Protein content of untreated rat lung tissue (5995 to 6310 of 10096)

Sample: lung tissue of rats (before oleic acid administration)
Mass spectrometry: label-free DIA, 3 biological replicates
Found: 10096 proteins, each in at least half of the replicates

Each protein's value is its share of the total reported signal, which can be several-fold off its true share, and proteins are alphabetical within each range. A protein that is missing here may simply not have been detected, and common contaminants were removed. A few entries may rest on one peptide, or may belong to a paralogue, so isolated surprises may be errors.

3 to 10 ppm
Alpha-2-macroglobulin (A2m)
Acyl-CoA-binding domain-containing protein 4 (Acbd4)
1-aminocyclopropane-1-carboxylate synthase (Accs)
A disintegrin and metalloproteinase with thrombospondin motifs 1 (Adamts1)
Adenylate cyclase type 5 (Adcy5)
Pro-adrenomedullin (Adm)
Inactive ADP-ribosyltransferase ARH2 (Adprhl1)
Spermatogenesis associated 5 (Afg2a)
Aftiphilin (Aftph)
Ankyrin repeat domain 27 (Ankrd27)
Ankyrin repeat domain 40 (Ankrd40)
Ankyrin repeat domain-containing protein 54 (Ankrd54)
tRNA endonuclease ANKZF1 (Ankzf1)
Aldehyde oxidase 2 (Aox2)
AP complex subunit sigma (Ap4s1)
Gamma-secretase subunit APH-1 (Aph1a)
Gamma-secretase subunit APH-1 (Aph1b)
Rho GTPase-activating protein 24 (Arhgap24)
Rho GTPase-activating protein 26 (Arhgap26)
Rho GTPase activating protein 28 (Arhgap28)
RBR-type E3 ubiquitin transferase (Arih2)
ADP-ribosylation factor-like protein 2-binding protein (Arl2bp)
Arylsulfatase A (Arsa)
Autophagy related 2A (Atg2a)
Renin receptor (Atp6ap2)
AVL9 cell migration associated (Avl9)
Beta-1,4-galactosyltransferase 4 (B4galt4)
Biogenesis of lysosome-related organelles complex 1 subunit 6 (Bloc1s6)
Ribosomal protein S6 kinase related (Bltp2)
BPI fold-containing family B member 1 (Bpifb1)
BRCA1 associated protein (Brap)
Bromodomain containing 7 (Brd7)
Bri3 binding protein (Bri3bp)
C2CD2-like (C2cd2l)
C5a anaphylatoxin chemotactic receptor 1 (C5ar1)
Calcium-binding and coiled-coil domain-containing protein 1 (Calcoco1)
Calcium homeostasis modulator protein 2 (Calhm2)
Chromobox 6 (Cbx6)
Chromobox 8 (Cbx8)
Coiled-coil domain-containing protein 181 (Ccdc181)
Coiled-coil domain containing 88B (Ccdc88b)
Chromodomain Y-like 2 (Cdyl2)
Cilia and flagella associated protein 57 (Cfap57)
Chromodomain helicase DNA binding protein 1-like (Chd1l)
Choline dehydrogenase, mitochondrial (Chdh)
Carbohydrate sulfotransferase (Chst14)
CBY1 interacting BAR domain containing 2 (Cibar2)
H(+)/Cl(-) exchange transporter 7 (Clcn7)
C-type lectin domain family 11 member A (Clec11a)
Dual specificity protein kinase CLK3 (Clk3)
Citramalyl-CoA lyase, mitochondrial (Clybl)
COX assembly mitochondrial protein (Cmc1)
Metal transporter CNNM4 (Cnnm4)
CCR4-NOT transcription complex, subunit 4 (Cnot4)
Conserved oligomeric Golgi complex subunit 5 (Cog5)
Collagen beta(1-O)galactosyltransferase 2 (Colgalt2)
Cytoplasmic polyadenylation element binding protein 4 (Cpeb4)
Cysteine rich transmembrane BMP regulator 1 (Crim1)
Hexosyltransferase (Csgalnact2)
CTD nuclear envelope phosphatase 1 (Ctdnep1)
Protein CUSTOS (Custos)
Spliceosome-associated protein CWC27 homolog (Cwc27)
Cytochrome P450, family 2, subfamily t, polypeptide 1 (Cyp2t1)
DDB1 and CUL4 associated factor 1 (Dcaf1)
DDB1 and CUL4 associated factor 6 (Dcaf6)
Discoidin, CUB and LCCL domain containing 1 (Dcbld1)
Serine/threonine-protein kinase DCLK1 (Dclk1)
Deoxyhypusine synthase (Dhps)
RNA helicase (Dhx38)
Dynein, axonemal, heavy chain 6 (Dnah6)
DnaJ heat shock protein family (Hsp40) member C9 (Dnajc9)
Axonemal dynein light intermediate polypeptide 1 (Dnali1)
Docking protein 1 (Dok1)
Dipeptidase 2 (Dpep2)
Dihydropyrimidinase-related protein 5 (Dpysl5)
E3 ubiquitin-protein ligase (Dtx4)
Embryonic ectoderm development (Eed)
Ephrin-A1 (Efna1)
E74 like ETS transcription factor 4 (Elf4)
Elongator complex protein 5 (Elp5)
Autotaxin (Enpp2)
UDP-glucose glycoprotein glucosyltransferase 2 (ENSRNOG00000063112)
Signal recognition particle 19 kDa protein (ENSRNOG00000065388)
Ig-like domain-containing protein (ENSRNOG00000066203)
Ig-like domain-containing protein (ENSRNOG00000068055)
Ig-like domain-containing protein (ENSRNOG00000070816)
Band 4.1-like protein 4B (Epb41l4b)
Laforin (Epm2a)
Epithelial splicing regulatory protein 2 (Esrp2)
Ecotropic viral integration site 5 (Evi5)
Fatty-acid amide hydrolase 1 (Faah)
Fatty acid desaturase 3 (Fads3)
Protein FAM118B (Fam118b)
FERM, ARH/RhoGEF and pleckstrin domain protein 2 (Farp2)
F-box protein 28 (Fbxo28)
FYVE, RhoGEF and PH domain containing 2 (Fgd2)
FYVE, RhoGEF and PH domain-containing protein 4 (Fgd4)
Peptidyl-prolyl cis-trans isomerase FKBP1A (Fkbp1a)
Leucine-rich repeat transmembrane protein FLRT2 (Flrt2)
Uncharacterized LOC102551518 (Foxo1l)
Tyrosine-protein kinase FRK (Frk)
Secreted frizzled-related protein 3 (Frzb)
Fibronectin type III and SPRY domain containing 1-like (Fsd1l)
Alpha-(1,6)-fucosyltransferase (Fut8)
Large ribosomal subunit protein mL64 (Gadd45gip1)
Glutamyl-tRNA(Gln) amidotransferase subunit C, mitochondrial (Gatc)
Gem-associated protein 2 (Gemin2)
Gametogenetin-binding protein 2 (Ggnbp2)
GPALPP motifs-containing protein 1 (Gpalpp1)
Glypican-1 (Gpc1)
G-protein-signaling modulator 1 (Gpsm1)
HEAT repeat containing 3 (Heatr3)
HEAT repeat-containing protein 6 (Heatr6)
HECT and RLD domain containing E3 ubiquitin protein ligase family member 1 (Herc1)
Protein HIRA (Hira)
Holocarboxylase synthetase (Hlcs)
Heterogeneous nuclear ribonucleoprotein A1, pseudogene 20 (Hnrnpa1-ps20)
HSPB1-associated protein 1 (Hspbap1)
Serine protease HTRA1 (Htra1)
Inducible T-cell co-stimulator ligand (Icoslg)
Intraflagellar transport 20 (Ift20)
Insulin-like growth factor-binding protein 3 (Igfbp3)
Insulin-like growth factor-binding protein 6 (Igfbp6)
RCG64257-like (Igkvl7)
Interleukin 17 receptor A (Il17ra)
Interleukin-1 receptor antagonist protein (Il1rn)
Integrator complex subunit 11 (Ints11)
Integrator complex subunit 4 (Ints4)
Integrin beta-4 (Itgb4)
Transcription factor JunD (Jund)
KH homology domain-containing protein 4 (Khdc4)
RIKEN cDNA 2900026A02 gene (Kiaa1671)
Kinesin-like protein (Kif18a)
Kelch-like family member 11 (Klhl11)
KxDL motif-containing protein 1 (Kxd1)
Leukocyte receptor cluster member 8 (Leng8)
DNA ligase 1 (Lig1)
Octanoyl-[acyl-carrier-protein]:protein N-octanoyltransferase LIPT2, mitochondrial (Lipt2)
Ligand of numb-protein X 2 (Lnx2)
Pyrin domain-containing protein 3-like (LOC102556096)
RNA-binding protein 12B-A-like (LOC120102832)
phosphatidate phosphatase (Lpin3)
Lymphocyte antigen 75 (Ly75)
Target of rapamycin complex 2 subunit MAPKAP1 (Mapkap1)
Methionine--tRNA ligase, mitochondrial (Mars2)
Induced myeloid leukemia cell differentiation protein Mcl-1 homolog (Mcl1)
Minichromosome maintenance complex component 3 associated protein (Mcm3ap)
Mast cell protease 1 (Mcpt1)
Midasin (Mdn1)
Mediator of RNA polymerase II transcription subunit 10 (Med10)
Mediator of RNA polymerase II transcription subunit 17 (Med17)
Mediator of RNA polymerase II transcription subunit 22 (Med22)
Similar to microfibrillar-associated protein 1 (Mfap1al1)
Microfibril associated protein 2 (Mfap2)
Major facilitator superfamily domain containing 6 (Mfsd6)
E3 ubiquitin-protein ligase MGRN1 (Mgrn1)
F-actin monooxygenase (Mical3)
Calcium uptake protein 2, mitochondrial (Micu2)
Mesoderm induction early response protein 1 (Mier1)
Muskelin (Mkln1)
Metabolism of cobalamin associated B (Mmab)
Multiple myeloma tumor-associated protein 2 homolog (Mmtag2)
Vacuolar fusion protein MON1 homolog (Mon1b)
Mitochondrial pyruvate carrier 1 (Mpc1)
Macrophage-expressed gene 1 protein (Mpeg1)
Large ribosomal subunit protein uL16m (Mrpl16)
Large ribosomal subunit protein bL19m (Mrpl19)
Large ribosomal subunit protein uL4m (Mrpl4)
Large ribosomal subunit protein mL42 (Mrpl42)
Large ribosomal subunit protein mL44 (Mrpl44)
Large ribosomal subunit protein mL54 (Mrpl54)
Small ribosomal subunit protein uS10m (Mrps10)
Mitochondrial ribosomal protein S14 (Mrps14)
Small ribosomal subunit protein uS15m (Mrps15)
Mitochondrial ribosomal protein S18A (Mrps18a)
Mitochondrial ribosomal protein S21 (Mrps21)
receptor protein-tyrosine kinase (Mst1r)
Suppressor of glucose, autophagy associated 1 (Mtcl2)
Translation initiation factor IF-2, mitochondrial (Mtif2)
Mitochondrial poly(A) polymerase (Mtpap)
Methionine synthase reductase (Mtrr)
RING-type E3 ubiquitin transferase (Mul1)
Unconventional myosin-Va (Myo5a)
N-alpha-acetyltransferase 20 (Naa20)
Nucleosome assembly protein 1-like 1 (Nap1l1)
Neuron navigator 1 (Nav1)
Complex I intermediate-associated protein 30, mitochondrial (Ndufaf1)
NEDD1 gamma-tubulin ring complex targeting factor (Nedd1)
Neural precursor cell expressed, developmentally down-regulated 9 (Nedd9)
Sodium/potassium-transporting ATPase subunit beta-1-interacting protein (Nkain4)
Death domain-containing membrane protein NRADD (Nradd)
NudC domain-containing protein 2 (Nudcd2)
NXPE family member 4 (Nxpe4)
Oxysterol-binding protein (Osbpl7)
Protein OSCP1 (Oscp1)
Protein-arginine deiminase type-4 (Padi4)
Presenilin-associated rhomboid-like protein, mitochondrial (Parl)
PAXX, non-homologous end joining factor (Paxx)
Protocadherin 17 (Pcdh17)
Protocadherin gamma subfamily A, 5 (Pcdhga5)
Myomegalin (Pde4dip)
Phosphodiesterase (Pde8a)
Peptide deformylase (Pdf)
Peroxisomal biogenesis factor 26 (Pex26)
6-phosphofructo-2-kinase/fructose-2,6-bisphosphatase 3 (Pfkfb3)
GPI inositol-deacylase (Pgap1)
GPI ethanolamine phosphate transferase 3 (Pigo)
Phosphatidylinositol glycan anchor biosynthesis, class T (Pigt)
1-phosphatidylinositol 4,5-bisphosphate phosphodiesterase beta-2 (Plcb2)
Plexin A2 (Plxna2)
Protein O-glucosyltransferase 2 (Poglut2)
RING-type E3 ubiquitin transferase (Ppil2)
Serine/threonine-protein phosphatase 2A 56 kDa regulatory subunit beta isoform (Ppp2r5b)
Protein phosphatase 4, regulatory subunit 3B (Ppp4r3b)
Protein phosphatase 6, regulatory subunit 2 (Ppp6r2)
PrdX deacylase domain-containing protein 1 (Prorsd1)
Neurotrypsin (Prss12)
Proline-serine-threonine phosphatase-interacting protein 2 (Pstpip2)
protein-tyrosine-phosphatase (Ptprj)
PWWP domain containing 2B (Pwwp2b)
Uncharacterized protein KIAA0930 homolog (Q4G008)
RAB5 interacting factor (Rab5if)
Ral guanine nucleotide dissociation stimulator (Ralgds)
REL proto-oncogene, NF-kB subunit (Rel)
riboflavin kinase (Rfk)
RGP1 homolog, RAB6A GEF complex partner 1 (Rgp1)
Replication timing regulatory factor 1 (Rif1)
RAD50 interactor 1 (Rint1)
Ring finger protein 25 (Rnf25)
RNA polymerase II-associated protein 1 (Rpap1)
Ribonuclease P protein subunit p40 (Rpp40)
Regulation of nuclear pre-mRNA domain containing 2 (Rprd2)
RNA pseudouridine synthase domain containing 2 (Rpusd2)
Ribosomal RNA processing 9, U3 small nucleolar RNA binding protein (Rrp9)
Major histocompatibility complex, class II, DM alpha (RT1-DMa)
RT1 class II, DO beta (RT1-DOb)
Replication termination factor 2 (Rtf2)
Protein RUFY3 (Rufy3)
Sphingosine 1-phosphate receptor 2 (S1pr2)
Bq135360 (Saal1)
Strawberry notch homolog 2 (Sbno2)
Sodium channel and clathrin linker 1 (Sclt1)
Selenoprotein K (Selenok)
Semaphorin 6D (Sema6d)
Semaphorin 7A (John Milton Hagen blood group) (Sema7a)
Septin-1 (Septin1)
Senataxin (Setx)
SH3-containing GRB2-like protein 3-interacting protein 1 (Sgip1)
Sharpin (Sharpin)
Signal-induced proliferation-associated 1-like protein 1 (Sipa1l1)
Solute carrier family 22 member 23 (Slc22a23)
Solute carrier family 2, facilitated glucose transporter member 4 (Slc2a4)
Slc39a1 protein (Slc39a1)
Solute carrier family 4 member 1 adaptor protein (Slc4a1ap)
Sodium/calcium exchanger 1 (Slc8a1)
SLX9 ribosome biogenesis factor (Slx9)
Structural maintenance of chromosomes protein 5 (Smc5)
Nonsense-mediated mRNA decay factor SMG9 (Smg9)
SNF-related serine/threonine-protein kinase (Snrk)
NHP2-like protein 1 (Snu13)
Sorting nexin-15 (Snx15)
Sorting nexin 19 (Snx19)
Sorting nexin 25 (Snx25)
Extracellular superoxide dismutase [Cu-Zn] (Sod3)
Sperm flagellar 1 (Spef1)
Striated muscle-specific serine/threonine-protein kinase (Speg)
Snf2-related CREBBP activator protein (Srcap)
RNA polymerase II subunit A C-terminal domain phosphatase SSU72 (Ssu72)
STAM binding protein-like 1 (Stambpl1)
Serine/threonine kinase 38 like (Stk38l)
CST complex subunit STN1 (Stn1)
Surfeit 6 (Surf6)
Protein SYS1 homolog (Sys1)
Synaptotagmin-like 3 (Sytl3)
Transcription initiation factor TFIID subunit 6 (Taf6)
Transcription initiation factor TFIID subunit 7 (Taf7)
Threonine--tRNA ligase, mitochondrial (Tars2)
TBC1 domain family member 8B (Tbc1d8b)
Testis expressed 264 (Tex264)
Acyl-coenzyme A thioesterase THEM4 (Them4)
THO complex subunit 5 homolog (Thoc5)
Thrombospondin type 1 domain containing 7A (Thsd7a)
Thymidine kinase 2 (Tk2)
TLC domain-containing protein 1 (Tlcd1)
Transmembrane protein 106A (Tmem106a)
Transmembrane protein 70 (Tmem70)
Transmembrane protein 94 (Tmem94)
Tropomodulin-2 (Tmod2)
Torsin family 4, member A (Tor4a)
Tumor protein p53 binding protein 1 (Tp53bp1)
TNF receptor-associated factor 6 (Traf6)
Trafficking protein particle complex subunit 5 (Trappc5)
Trafficking protein particle complex subunit 6A (Trappc6a)
exodeoxyribonuclease III (Trex1)
Tetratricopeptide repeat protein 27 (Ttc27)
Splicing factor U2AF 26 kDa subunit (U2af1l4)
UTP20 small subunit processome component (Utp20)
Vacuolar protein sorting 13 homolog B (Vps13b)
Vacuolar protein sorting 13 homolog D (Vps13d)
VPS37A subunit of ESCRT-I (Vps37a)
Vacuolar protein sorting-associated protein 72 homolog (Vps72)
non-specific serine/threonine protein kinase (Vrk2)
WD repeat domain 19 (Wdr19)
Protein Wnt-5a (Wnt5a)
WW and C2 domain containing 2 (Wwc2)
Xaa-Pro aminopeptidase 3 (Xpnpep3)
Exportin-4 (Xpo4)
YEATS domain containing 4 (Yeats4)
Protein YIF1B (Yif1b)
Splicing factor YJU2 (Yju2)
Threonylcarbamoyl-AMP synthase (Yrdc)
Tyrosine-protein kinase (Zap70)
Zc3hc1 protein (Zc3hc1)
AN1-type zinc finger protein 6 (Zfand6)
Zinc finger, GRF-type containing 1 (Zgrf1)
Zinc finger, MYND-type containing 8 (Zmynd8)